Title: Plasmodium falciparum PF3D7_0522200, Transcription initiation factor TFIID subunit 10, putative

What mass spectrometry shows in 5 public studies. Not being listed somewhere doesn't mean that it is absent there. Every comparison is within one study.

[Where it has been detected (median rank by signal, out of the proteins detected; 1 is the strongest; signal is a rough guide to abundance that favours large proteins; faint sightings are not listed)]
- asexual blood stage (Plasmodium falciparum with Homo sapiens) — no. 2300 of 5900 (1 study)
- gametocytes — no. 2300 of 4300 (1 study)
- cultured cells — no. 2100 of 3500 (1 study)

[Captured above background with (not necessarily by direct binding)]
- BDP1-GFP pull-down vs control beads, in GFP-trap pull-downs from nuclear extract of mixed-stage asexual Plasmodium falciparum 3D7 parasites: 2.9-fold (n=4)
- TAF1/BDP5-GFP pull-down vs control beads, in GFP-trap pull-downs from nuclear extract of mixed-stage asexual Plasmodium falciparum 3D7 parasites: 12-fold (n=4)
- PhIL1-BirA-GFP with biotin vs wild-type 3D7 with biotin, in streptavidin pull-downs from Plasmodium falciparum PfPhIL1-BirA-GFP blood-stage parasites vs streptavidin pull-downs from Plasmodium falciparum 3D7 blood-stage parasites: 2.8-fold (n=2)